## Chlorocebus sabaeus PSMD8, Proteasome 26S subunit, non-ATPase 8 [A0A0D9QVP1]

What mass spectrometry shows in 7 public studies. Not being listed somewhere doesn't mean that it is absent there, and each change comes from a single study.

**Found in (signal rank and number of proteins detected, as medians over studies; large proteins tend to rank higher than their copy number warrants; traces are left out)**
COS-7 cells  rank 440 of 7900 (1 study)
Vero E6 cells (Chlorocebus sabaeus with Severe acute respiratory syndrome coronavirus 2)  rank 630 of 2900 (6 studies, 320 to 1700)
Vero E6 cells  rank 1200 of 5100 (2 studies, 750 to 1700)